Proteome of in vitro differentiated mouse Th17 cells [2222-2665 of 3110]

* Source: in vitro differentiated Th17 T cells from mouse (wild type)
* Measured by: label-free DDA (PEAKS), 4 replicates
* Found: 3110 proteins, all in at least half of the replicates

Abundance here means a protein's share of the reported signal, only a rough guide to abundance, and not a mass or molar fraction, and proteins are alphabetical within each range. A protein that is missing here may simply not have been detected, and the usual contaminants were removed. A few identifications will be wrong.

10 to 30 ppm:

| gene name | description |
| --- | --- |
| Aak1 | AP2-associated protein kinase 1 |
| Acox3 | Peroxisomal acyl-coenzyme A oxidase 3 |
| Ankrd17 | Ankyrin repeat domain-containing protein 17 |
| Arhgap18 | Rho GTPase-activating protein 18 |
| Arih2 | E3 ubiquitin-protein ligase ARIH2 |
| Cblb | E3 ubiquitin-protein ligase CBL-B |
| Ccdc124 | Coiled-coil domain-containing protein 124 |
| Ccnk | Cyclin-K |
| Crmp1 | Dihydropyrimidinase-related protein 1 |
| Ctsz | Cathepsin Z |
| Dgka | Diacylglycerol kinase alpha |
| Dnaaf5 | Dynein axonemal assembly factor 5 |
| Dnph1 | 5-hydroxymethyl-dUMP N-hydrolase |
| Dynll1 | Dynein light chain 1, cytoplasmic |
| Emc3 | ER membrane protein complex subunit 3 |
| Fmr1 | Fragile X messenger ribonucleoprotein 1 |
| Fnta | Protein farnesyltransferase/geranylgeranyltransferase type-1 subunit alpha |
| Gga1 | ADP-ribosylation factor-binding protein GGA1 |
| Gtf2b | Transcription initiation factor IIB |
| Igbp1 | Immunoglobulin-binding protein 1 |
| Lamp2 | Lysosome-associated membrane glycoprotein 2 |
| Lancl1 | Glutathione S-transferase LANCL1 |
| Lgals3 | Galectin-3 |
| Lxn | Latexin |
| Madd | MAP kinase-activating death domain protein |
| Mettl16 | RNA N(6)-adenosine-methyltransferase METTL16 |
| Mrps21 | Small ribosomal subunit protein bS21m |
| Mrps35 | Small ribosomal subunit protein mS35 |
| Mrps5 | Small ribosomal subunit protein uS5m |
| Ncoa5 | Nuclear receptor coactivator 5 |
| Ndc1 | Nucleoporin NDC1 |
| Nek7 | Serine/threonine-protein kinase Nek7 |
| Ntmt1 | N-terminal Xaa-Pro-Lys N-methyltransferase 1 |
| Nudt9 | ADP-ribose pyrophosphatase, mitochondrial |
| Pcyox1 | Prenylcysteine oxidase 1 |
| Pfkm | ATP-dependent 6-phosphofructokinase, muscle type |
| Phpt1 | 14 kDa phosphohistidine phosphatase |
| Pitpnb | Phosphatidylinositol transfer protein beta isoform |
| Pmvk | Phosphomevalonate kinase |
| Polr1g | DNA-directed RNA polymerase I subunit RPA34 |
| Qtrt1 | Queuine tRNA-ribosyltransferase catalytic subunit 1 |
| Rabgap1 | Rab GTPase-activating protein 1 |
| Rabgap1l | Rab GTPase-activating protein 1-like |
| Ralb | Ras-related protein Ral-B |
| Rbbp5 | Retinoblastoma-binding protein 5 |
| Rnaseh2b | Ribonuclease H2 subunit B |
| Rrp15 | RRP15-like protein |
| Runx1 | Runt-related transcription factor 1 |
| Samsn1 | SAM domain-containing protein SAMSN-1 |
| Slk | STE20-like serine/threonine-protein kinase |
| Stom | Stomatin |
| Supt6h | Transcription elongation factor SPT6 |
| Surf6 | Surfeit locus protein 6 |
| Tgtp1 | T-cell-specific guanine nucleotide triphosphate-binding protein 1 |
| Timm8a1 | Mitochondrial import inner membrane translocase subunit Tim8 A |
| Tmem209 | Transmembrane protein 209 |
| Trmt61a | tRNA (adenine(58)-N(1))-methyltransferase catalytic subunit TRMT61A |
| Yes1 | Tyrosine-protein kinase Yes |

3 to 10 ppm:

| gene | protein name |
| --- | --- |
| Abcb1b | ATP-dependent translocase ABCB1 |
| Ablim1 | Actin-binding LIM protein 1 |
| Acacb | Acetyl-CoA carboxylase 2 |
| Acadsb | Short/branched chain specific acyl-CoA dehydrogenase, mitochondrial |
| Adprm | Manganese-dependent ADP-ribose/CDP-alcohol diphosphatase |
| Ago1 | Protein argonaute-1 |
| Agpat1 | 1-acyl-sn-glycerol-3-phosphate acyltransferase alpha |
| Agpat4 | 1-acyl-sn-glycerol-3-phosphate acyltransferase delta |
| Ahcyl2 | Putative adenosylhomocysteinase 3 |
| Akr1b7 | Aldo-keto reductase family 1 member B7 |
| Akr7a2 | Aflatoxin B1 aldehyde reductase member 2 |
| Aldh1b1 | Aldehyde dehydrogenase X, mitochondrial |
| Aldh3a2 | Aldehyde dehydrogenase family 3 member A2 |
| Alg5 | Dolichyl-phosphate beta-glucosyltransferase |
| Anapc1 | Anaphase-promoting complex subunit 1 |
| Ap1g2 | AP-1 complex subunit gamma-like 2 |
| Ap1s1 | AP-1 complex subunit sigma-1A |
| Ap3d1 | AP-3 complex subunit delta-1 |
| Apbb1ip | Amyloid beta A4 precursor protein-binding family B member 1-interacting protein |
| Arfgap1 | ADP-ribosylation factor GTPase-activating protein 1 |
| Arhgap17 | Rho GTPase-activating protein 17 |
| Arhgap25 | Rho GTPase-activating protein 25 |
| Arid1a | AT-rich interactive domain-containing protein 1A |
| Arid1b | AT-rich interactive domain-containing protein 1B |
| Armc10 | Armadillo repeat-containing protein 10 |
| Armc6 | Armadillo repeat-containing protein 6 |
| Arpc1a | Actin-related protein 2/3 complex subunit 1A |
| Atad1 | Outer mitochondrial transmembrane helix translocase |
| Atg4b | Cysteine protease ATG4B |
| Atp2b1 | Plasma membrane calcium-transporting ATPase 1 |
| Aup1 | Lipid droplet-regulating VLDL assembly factor AUP1 |
| Aurkb | Aurora kinase B |
| B4galnt1 | Beta-1,4 N-acetylgalactosaminyltransferase 1 |
| B4galt1 | Beta-1,4-galactosyltransferase 1 |
| Bak1 | Bcl-2 homologous antagonist/killer |
| Baz1a | Bromodomain adjacent to zinc finger domain protein 1A |
| Bcl10 | B-cell lymphoma/leukemia 10 |
| Bin1 | Myc box-dependent-interacting protein 1 |
| Bles03 | UPF0696 protein C11orf68 homolog |
| Brcc3 | Lys-63-specific deubiquitinase BRCC36 |
| Brox | BRO1 domain-containing protein BROX |
| Cand2 | Cullin-associated NEDD8-dissociated protein 2 |
| Ccdc43 | Coiled-coil domain-containing protein 43 |
| Ccnt1 | Cyclin-T1 |
| Ccs | Copper chaperone for superoxide dismutase |
| Ccz1 | Vacuolar fusion protein CCZ1 homolog |
| Cd247 | T-cell surface glycoprotein CD3 zeta chain |
| Cd2ap | CD2-associated protein |
| Cd2bp2 | CD2 antigen cytoplasmic tail-binding protein 2 |
| Cdc23 | Cell division cycle protein 23 homolog |
| Cdc40 | Pre-mRNA-processing factor 17 |
| Cdipt | CDP-diacylglycerol--inositol 3-phosphatidyltransferase |
| Cdk5 | Cyclin-dependent kinase 5 |
| Cdk7 | Cyclin-dependent kinase 7 |
| Cdkn2aip | CDKN2A-interacting protein |
| Cep170 | Centrosomal protein of 170 kDa |
| Cert1 | Ceramide transfer protein |
| Cetn2 | Centrin-2 |
| Chd1 | Chromodomain-helicase-DNA-binding protein 1 |
| Chp1 | Calcineurin B homologous protein 1 |
| Clec2d | C-type lectin domain family 2 member D |
| Clk3 | Dual specificity protein kinase CLK3 |
| Cnot2 | CCR4-NOT transcription complex subunit 2 |
| Commd2 | COMM domain-containing protein 2 |
| Commd3 | COMM domain-containing protein 3 |
| Cpsf2 | Cleavage and polyadenylation specificity factor subunit 2 |
| Crot | Peroxisomal carnitine O-octanoyltransferase |
| Ctc1 | CST complex subunit CTC1 |
| Ctcf | Transcriptional repressor CTCF |
| Ctps2 | CTP synthase 2 |
| Ctr9 | RNA polymerase-associated protein CTR9 homolog |
| Ctsa | Lysosomal protective protein |
| Cul4b | Cullin-4B |
| Cul5 | Cullin-5 |
| Cyth2 | Cytohesin-2 |
| Dcaf8 | DDB1- and CUL4-associated factor 8 |
| Dctn5 | Dynactin subunit 5 |
| Ddrgk1 | DDRGK domain-containing protein 1 |
| Ddx24 | ATP-dependent RNA helicase DDX24 |
| Ddx3y | ATP-dependent RNA helicase DDX3Y |
| Ddx41 | Probable ATP-dependent RNA helicase DDX41 |
| Ddx50 | ATP-dependent RNA helicase DDX50 |
| Dhps | Deoxyhypusine synthase |
| Diablo | Diablo IAP-binding mitochondrial protein |
| Dnaja3 | DnaJ homolog subfamily A member 3, mitochondrial |
| Dnajb6 | DnaJ homolog subfamily B member 6 |
| Dnmt3a | DNA (cytosine-5)-methyltransferase 3A |
| Dock10 | Dedicator of cytokinesis protein 10 |
| Dpp9 | Dipeptidyl peptidase 9 |
| Eed | Polycomb protein EED |
| Eif2ak2 | Interferon-induced, double-stranded RNA-activated protein kinase |
| Emc2 | ER membrane protein complex subunit 2 |
| Emc7 | Endoplasmic reticulum membrane protein complex subunit 7 |
| Eml4 | Echinoderm microtubule-associated protein-like 4 |
| Enoph1 | Enolase-phosphatase E1 |
| Erbin | Erbin |
| Ercc6l | DNA excision repair protein ERCC-6-like |
| Eri1 | 3'-5' exoribonuclease 1 |
| Esyt2 | Extended synaptotagmin-2 |
| Exoc2 | Exocyst complex component 2 |
| Exoc3 | Exocyst complex component 3 |
| Exoc8 | Exocyst complex component 8 |
| Fadd | FAS-associated death domain protein |
| Faf1 | FAS-associated factor 1 |
| Fam50a | Protein FAM50A |
| Fam98a | Protein FAM98A |
| Fhl3 | Four and a half LIM domains protein 3 |
| Fkbp15 | FK506-binding protein 15 |
| Flad1 | FAD synthase |
| Flot2 | Flotillin-2 |
| Fv4 | Retrovirus-related Env polyprotein from Fv-4 locus |
| Fxr2 | RNA-binding protein FXR2 |
| Fyb1 | FYN-binding protein 1 |
| Gba1 | Lysosomal acid glucosylceramidase |
| Gclm | Glutamate--cysteine ligase regulatory subunit |
| Gid8 | Glucose-induced degradation protein 8 homolog |
| Git1 | ARF GTPase-activating protein GIT1 |
| Glmn | Glomulin |
| Gmds | GDP-mannose 4,6 dehydratase |
| Gmeb2 | Glucocorticoid modulatory element-binding protein 2 |
| Gnai1 | Guanine nucleotide-binding protein G(i) subunit alpha-1 |
| Gnl1 | Guanine nucleotide-binding protein-like 1 |
| Gnpda2 | Glucosamine-6-phosphate deaminase 2 |
| Golga3 | Golgin subfamily A member 3 |
| Golga5 | Golgin subfamily A member 5 |
| Gphn | Gephyrin |
| Gpx4 | Phospholipid hydroperoxide glutathione peroxidase GPX4 |
| Grk3 | G protein-coupled receptor kinase 3 |
| Gsk3a | Glycogen synthase kinase-3 alpha |
| Gstm1 | Glutathione S-transferase Mu 1 |
| Gsto1 | Glutathione S-transferase omega-1 |
| Guk1 | Guanylate kinase |
| H2-T23 | H-2 class I histocompatibility antigen, D-37 alpha chain |
| Hexim1 | Protein HEXIM1 |
| Hirip3 | HIRA-interacting protein 3 |
| Hmg20a | High mobility group protein 20A |
| Hpcal1 | Hippocalcin-like protein 1 |
| Hsd17b7 | 3-keto-steroid reductase/17-beta-hydroxysteroid dehydrogenase 7 |
| Hsdl2 | Hydroxysteroid dehydrogenase-like protein 2 |
| Hspbp1 | Hsp70-binding protein 1 |
| Il17f | Interleukin-17F |
| Ints4 | Integrator complex subunit 4 |
| Ints7 | Integrator complex subunit 7 |
| Irf2bp2 | Interferon regulatory factor 2-binding protein 2 |
| Irgm1 | Immunity-related GTPase family M protein 1 |
| Isca2 | Iron-sulfur cluster assembly 2 homolog, mitochondrial |
| Isg15 | Ubiquitin-like protein ISG15 |
| Kdm1a | Lysine-specific histone demethylase 1A |
| Keap1 | Kelch-like ECH-associated protein 1 |
| Kpna1 | Importin subunit alpha-5 |
| Kpna4 | Importin subunit alpha-3 |
| Lactb | Serine beta-lactamase-like protein LACTB, mitochondrial |
| Lactb2 | Endoribonuclease LACTB2 |
| Larp4 | La-related protein 4 |
| Ldlr | Low-density lipoprotein receptor |
| Leo1 | RNA polymerase-associated protein LEO1 |
| Lgals3bp | Galectin-3-binding protein |
| Llph | Protein LLP homolog |
| Lmf2 | Lipase maturation factor 2 |
| Lpcat1 | Lysophosphatidylcholine acyltransferase 1 |
| Lrba | Lipopolysaccharide-responsive and beige-like anchor protein |
| Lrch3 | DISP complex protein LRCH3 |
| Ly75 | Lymphocyte antigen 75 |
| Ly9 | T-lymphocyte surface antigen Ly-9 |
| Magt1 | Dolichyl-diphosphooligosaccharide--protein glycosyltransferase subunit MAGT1 |
| Map1lc3b | Microtubule-associated protein 1 light chain 3 beta |
| Map3k20 | Mitogen-activated protein kinase kinase kinase 20 |
| Mapkapk3 | MAP kinase-activated protein kinase 3 |
| Mavs | Mitochondrial antiviral-signaling protein |
| Mcl1 | Induced myeloid leukemia cell differentiation protein Mcl-1 homolog |
| Mcrip1 | Mapk-regulated corepressor-interacting protein 1 |
| Metap2 | Methionine aminopeptidase 2 |
| Mettl1 | tRNA (guanine-N(7)-)-methyltransferase |
| Mms19 | MMS19 nucleotide excision repair protein homolog |
| Mrpl1 | Large ribosomal subunit protein uL1m |
| Mrpl11 | Large ribosomal subunit protein uL11m |
| Mrpl13 | Large ribosomal subunit protein uL13m |
| Mrpl16 | Large ribosomal subunit protein uL16m |
| Mrpl19 | Large ribosomal subunit protein bL19m |
| Mrpl2 | Large ribosomal subunit protein uL2m |
| Mrpl24 | Large ribosomal subunit protein uL24m |
| Mrpl38 | Large ribosomal subunit protein mL38 |
| Mrpl49 | Large ribosomal subunit protein mL49 |
| Mrps11 | Small ribosomal subunit protein uS11m |
| Mrps22 | Small ribosomal subunit protein mS22 |
| Mrps25 | Small ribosomal subunit protein mS25 |
| Mrps28 | Small ribosomal subunit protein bS1m |
| Mrps7 | Small ribosomal subunit protein uS7m |
| Mrps9 | Small ribosomal subunit protein uS9m |
| Msto1 | Protein misato homolog 1 |
| Mtnd1 | NADH-ubiquinone oxidoreductase chain 1 |
| Mtnd5 | NADH-ubiquinone oxidoreductase chain 5 |
| Mtor | Serine/threonine-protein kinase mTOR |
| Myo1d | Unconventional myosin-Id |
| Naxd | ATP-dependent (S)-NAD(P)H-hydrate dehydratase |
| Ncbp2 | Nuclear cap-binding protein subunit 2 |
| Ncbp3 | Nuclear cap-binding protein subunit 3 |
| Nceh1 | Neutral cholesterol ester hydrolase 1 |
| Ncln | BOS complex subunit NCLN |
| Ncstn | Nicastrin |
| Ndufa11 | NADH dehydrogenase [ubiquinone] 1 alpha subcomplex subunit 11 |
| Ndufb9 | NADH dehydrogenase [ubiquinone] 1 beta subcomplex subunit 9 |
| Ndufs4 | NADH dehydrogenase [ubiquinone] iron-sulfur protein 4, mitochondrial |
| Nedd4 | E3 ubiquitin-protein ligase NEDD4 |
| Nfs1 | Cysteine desulfurase |
| Nfyc | Nuclear transcription factor Y subunit gamma |
| Nipsnap2 | Protein NipSnap homolog 2 |
| Nisch | Nischarin |
| Nit1 | Deaminated glutathione amidase |
| Nit2 | Omega-amidase NIT2 |
| Nln | Neurolysin, mitochondrial |
| Nmt2 | Glycylpeptide N-tetradecanoyltransferase 2 |
| Nol9 | Polynucleotide 5'-hydroxyl-kinase NOL9 |
| Nrf1 | Nuclear respiratory factor 1 |
| Nsd3 | Histone-lysine N-methyltransferase NSD3 |
| Nt5c2 | Cytosolic purine 5'-nucleotidase |
| Nt5c3b | 7-methylguanosine phosphate-specific 5'-nucleotidase |
| Nudt3 | Diphosphoinositol polyphosphate phosphohydrolase 1 |
| Ociad1 | OCIA domain-containing protein 1 |
| Opa1 | Dynamin-like GTPase OPA1, mitochondrial |
| Osbpl9 | Oxysterol-binding protein-related protein 9 |
| P10404 | MLV-related proviral Env polyprotein |
| Pacsin2 | Protein kinase C and casein kinase substrate in neurons protein 2 |
| Paox | Peroxisomal N(1)-acetyl-spermine/spermidine oxidase |
| Papola | Poly(A) polymerase alpha |
| Papolb | Poly(A) polymerase beta |
| Parp9 | Protein mono-ADP-ribosyltransferase PARP9 |
| Parvg | Gamma-parvin |
| Patl1 | Protein PAT1 homolog 1 |
| Pccb | Propionyl-CoA carboxylase beta chain, mitochondrial |
| Pcid2 | PCI domain-containing protein 2 |
| Pcyt2 | Ethanolamine-phosphate cytidylyltransferase |
| Pdcd2 | Programmed cell death protein 2 |
| Pde6d | Retinal rod rhodopsin-sensitive cGMP 3',5'-cyclic phosphodiesterase subunit delta |
| Pdhx | Pyruvate dehydrogenase protein X component, mitochondrial |
| Pdxdc1 | Pyridoxal-dependent decarboxylase domain-containing protein 1 |
| Pdxp | Chronophin |
| Pef1 | Peflin |
| Pgam5 | Serine/threonine-protein phosphatase PGAM5, mitochondrial |
| Pi4ka | Phosphatidylinositol 4-kinase alpha |
| Pin4 | Peptidyl-prolyl cis-trans isomerase NIMA-interacting 4 |
| Pip4k2b | Phosphatidylinositol 5-phosphate 4-kinase type-2 beta |
| Pkn1 | Serine/threonine-protein kinase N1 |
| Plbd2 | Putative phospholipase B-like 2 |
| Plekho2 | Pleckstrin homology domain-containing family O member 2 |
| Plod2 | Procollagen-lysine,2-oxoglutarate 5-dioxygenase 2 |
| Pmm2 | Phosphomannomutase 2 |
| Pold3 | DNA polymerase delta subunit 3 |
| Poldip2 | Polymerase delta-interacting protein 2 |
| Polr2g | DNA-directed RNA polymerase II subunit RPB7 |
| Ppig | Peptidyl-prolyl cis-trans isomerase G |
| Ppil4 | Peptidyl-prolyl cis-trans isomerase-like 4 |
| Ppp1r10 | Serine/threonine-protein phosphatase 1 regulatory subunit 10 |
| Ppp1r8 | Nuclear inhibitor of protein phosphatase 1 |
| Ppp3cb | Serine/threonine-protein phosphatase 2B catalytic subunit beta isoform |
| Ppp4c | Serine/threonine-protein phosphatase 4 catalytic subunit |
| Ppp4r2 | Serine/threonine-protein phosphatase 4 regulatory subunit 2 |
| Prim1 | DNA primase small subunit |
| Prkacb | cAMP-dependent protein kinase catalytic subunit beta |
| Prkar1b | cAMP-dependent protein kinase type I-beta regulatory subunit |
| Prkcb | Protein kinase C beta type |
| Prkcd | Protein kinase C delta type |
| Prkch | Protein kinase C eta type |
| Prp4k | Serine/threonine-protein kinase PRP4 homolog |
| Prrc2a | Protein PRRC2A |
| Psmb9 | Proteasome subunit beta type-9 |
| Psme3ip1 | PSME3-interacting protein |
| Ptpn11 | Tyrosine-protein phosphatase non-receptor type 11 |
| Pus10 | tRNA pseudouridine synthase Pus10 |
| Qrich1 | Transcriptional regulator QRICH1 |
| Rab27b | Ras-related protein Rab-27B |
| Rab3gap2 | Rab3 GTPase-activating protein non-catalytic subunit |
| Rab5b | Ras-related protein Rab-5B |
| Rabep2 | Rab GTPase-binding effector protein 2 |
| Rabggta | Geranylgeranyl transferase type-2 subunit alpha |
| Rac3 | Ras-related C3 botulinum toxin substrate 3 |
| Raf1 | RAF proto-oncogene serine/threonine-protein kinase |
| Rap2b | Ras-related protein Rap-2b |
| Rap2c | Ras-related protein Rap-2c |
| Rbbp6 | E3 ubiquitin-protein ligase RBBP6 |
| Rbm22 | Pre-mRNA-splicing factor RBM22 |
| Rbm26 | RNA-binding protein 26 |
| Rbm38 | RNA-binding protein 38 |
| Rbm5 | RNA-binding protein 5 |
| Rbmx | RNA-binding motif protein, X chromosome |
| Rfc3 | Replication factor C subunit 3 |
| Rfx1 | MHC class II regulatory factor RFX1 |
| Rigi | Antiviral innate immune response receptor RIG-I |
| Rilpl2 | RILP-like protein 2 |
| Ripk1 | Receptor-interacting serine/threonine-protein kinase 1 |
| Ripk2 | Receptor-interacting serine/threonine-protein kinase 2 |
| Rmdn1 | Regulator of microtubule dynamics protein 1 |
| Rps19bp1 | Active regulator of SIRT1 |
| Rrm2 | Ribonucleoside-diphosphate reductase subunit M2 |
| Rsrc2 | Arginine/serine-rich coiled-coil protein 2 |
| Rtn3 | Reticulon-3 |
| Safb2 | Scaffold attachment factor B2 |
| Scaf8 | SR-related and CTD-associated factor 8 |
| Sec23ip | SEC23-interacting protein |
| Sema4d | Semaphorin-4D |
| Senp3 | Sentrin-specific protease 3 |
| Sephs2 | Selenide, water dikinase 2 |
| Setd3 | Actin-histidine N-methyltransferase |
| Sh3glb2 | Endophilin-B2 |
| Shc1 | SHC-transforming protein 1 |
| Sik3 | Serine/threonine-protein kinase SIK3 |
| Skap1 | Src kinase-associated phosphoprotein 1 |
| Slc1a5 | Neutral amino acid transporter B(0) |
| Slc25a24 | Mitochondrial adenyl nucleotide antiporter SLC25A24 |
| Slc7a1 | High affinity cationic amino acid transporter 1 |
| Smarcb1 | SWI/SNF-related matrix-associated actin-dependent regulator of chromatin subfamily B member 1 |
| Smox | Spermine oxidase |
| Snap29 | Synaptosomal-associated protein 29 |
| Snx27 | Sorting nexin-27 |
| Srek1 | Splicing regulatory glutamine/lysine-rich protein 1 |
| Srsf4 | Serine/arginine-rich splicing factor 4 |
| St6gal1 | Beta-galactoside alpha-2,6-sialyltransferase 1 |
| Stat4 | Signal transducer and activator of transcription 4 |
| Stk39 | STE20/SPS1-related proline-alanine-rich protein kinase |
| Stn1 | CST complex subunit STN1 |
| Stx12 | Syntaxin-12 |
| Stx6 | Syntaxin-6 |
| Suz12 | Polycomb protein Suz12 |
| Syngr2 | Synaptogyrin-2 |
| Synj2bp | Synaptojanin-2-binding protein |
| Tars2 | Threonine--tRNA ligase, mitochondrial |
| Tars3 | Threonine--tRNA ligase 2, cytoplasmic |
| Tbc1d1 | TBC1 domain family member 1 |
| Tbc1d17 | TBC1 domain family member 17 |
| Tbcd | Tubulin-specific chaperone D |
| Tcerg1l | Transcription elongation regulator 1-like protein |
| Tecpr1 | Tectonin beta-propeller repeat-containing protein 1 |
| Thada | tRNA (32-2'-O)-methyltransferase regulator THADA |
| Thoc1 | THO complex subunit 1 |
| Timm22 | Mitochondrial import inner membrane translocase subunit Tim22 |
| Timm9 | Mitochondrial import inner membrane translocase subunit Tim9 |
| Tkfc | Triokinase/FMN cyclase |
| Tle1 | Transducin-like enhancer protein 1 |
| Tle3 | Transducin-like enhancer protein 3 |
| Tmem167a | Protein kish-A |
| Tnip1 | TNFAIP3-interacting protein 1 |
| Tnpo2 | Transportin-2 |
| Tom1 | Target of Myb1 membrane trafficking protein |
| Tp53bp1 | TP53-binding protein 1 |
| Trappc5 | Trafficking protein particle complex subunit 5 |
| Trmt2a | tRNA (uracil-5-)-methyltransferase homolog A |
| Trmt5 | tRNA (guanine(37)-N(1))-methyltransferase |
| Trpv2 | Transient receptor potential cation channel subfamily V member 2 |
| Tsg101 | Tumor susceptibility gene 101 protein |
| Tut1 | Speckle targeted PIP5K1A-regulated poly(A) polymerase |
| Twf1 | Twinfilin-1 |
| Txlna | Alpha-taxilin |
| Ube4b | Ubiquitin conjugation factor E4 B |
| Ubl4a | Ubiquitin-like protein 4A |
| Ubqln2 | Ubiquilin-2 |
| Ufl1 | E3 UFM1-protein ligase 1 |
| Ufsp2 | Ufm1-specific protease 2 |
| Uqcrh | Cytochrome b-c1 complex subunit 6, mitochondrial |
| Urb1 | Nucleolar pre-ribosomal-associated protein 1 |
| Usp15 | Ubiquitin carboxyl-terminal hydrolase 15 |
| Usp4 | Ubiquitin carboxyl-terminal hydrolase 4 |
| Usp8 | Ubiquitin carboxyl-terminal hydrolase 8 |
| Utp25 | U3 small nucleolar RNA-associated protein 25 homolog |
| Vac14 | Protein VAC14 homolog |
| Vamp8 | Vesicle-associated membrane protein 8 |
| Vma22 | Vacuolar ATPase assembly protein VMA22 |
| Vmp1 | Vacuole membrane protein 1 |
| Vps28 | Vacuolar protein sorting-associated protein 28 homolog |
| Vti1b | Vesicle transport through interaction with t-SNAREs homolog 1B |
| Wbp2 | WW domain-binding protein 2 |
| Wdr26 | WD repeat-containing protein 26 |
| Wdr70 | WD repeat-containing protein 70 |
| Wipi2 | WD repeat domain phosphoinositide-interacting protein 2 |
| Wnk2 | Serine/threonine-protein kinase WNK2 |
| Wrnip1 | ATPase WRNIP1 |
| Yars2 | Tyrosine--tRNA ligase, mitochondrial |
| Yif1b | Protein YIF1B |
| Ythdf3 | YTH domain-containing family protein 3 |
| Zbp1 | Z-DNA-binding protein 1 |
| Zc3h11a | Zinc finger CCCH domain-containing protein 11A |
| Zc3h14 | Zinc finger CCCH domain-containing protein 14 |
| Zc3h4 | Zinc finger CCCH domain-containing protein 4 |
| Zcchc8 | Zinc finger CCHC domain-containing protein 8 |
| Zmiz1 | Zinc finger MIZ domain-containing protein 1 |
| Znf622 | Cytoplasmic 60S subunit biogenesis factor ZNF622 |
| Znf638 | Zinc finger protein 638 |